FZO1 – Mitofusin FZO1 in Saccharomyces cerevisiae

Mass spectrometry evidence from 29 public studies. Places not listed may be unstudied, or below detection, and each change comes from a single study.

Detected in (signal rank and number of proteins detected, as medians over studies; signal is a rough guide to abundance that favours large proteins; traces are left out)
  cultured cells: #2300 of 3900 (20 studies, middle half 2100 to 2400)

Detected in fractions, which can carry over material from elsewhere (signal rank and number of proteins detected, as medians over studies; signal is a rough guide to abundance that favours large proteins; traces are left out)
  cultured cells, mitochondria: #630 of 2800 (5 studies, 200 to 1200)

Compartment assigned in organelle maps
  mitochondrion: yeast cells

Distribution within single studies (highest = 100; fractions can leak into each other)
  fractions of cultured cells: ER membranes, Rtn1 immunoisolation 100, carbonate-washed membranes 99, crude membranes 49, whole 38
  fractions of cultured cells: 3,000 g pellet 100, 1,000 g pellet 87, 6,000 g pellet 29, 12,000 g pellet 7, down to 24,000 g pellet 3

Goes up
  whole cells of Saccharomyces cerevisiae strain BY4741; oleate vs glucose as carbon source: 3.4× (n=4)

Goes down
  Saccharomyces cerevisiae chemostat cultures at dilution rate 0.2 per hour; nitrogen limitation (C/N 50) vs carbon limitation: 1.4× (n=2)
  Saccharomyces cerevisiae W303-derived yeast cells; atg13 deletion vs wild type, both under nitrogen starvation: 1.7× (n=3)

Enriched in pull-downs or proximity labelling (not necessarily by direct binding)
  anti-ALFA pull-downs from Saccharomyces cerevisiae cells; ALFA-tagged Lcb1 lacking transmembrane helix 1 pull-down vs untagged control pull-down: 2.3× (n=3)
  streptavidin pull-downs of biotinylated proteins from isolated mitochondria of Saccharomyces cerevisiae; intermembrane space APEX vs no APEX, wild type: 5.5× (n=4)

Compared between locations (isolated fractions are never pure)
  Saccharomyces cerevisiae cells expressing Elo3 bait grown in SCD complete medium; Elo3-isolated ER membranes vs whole cell lysate: 4.1× higher (n=3)
  Saccharomyces cerevisiae cells expressing Rtn1 bait grown in SCD complete medium; Rtn1-isolated ER membranes vs whole cell lysate: 4.1× higher (n=3)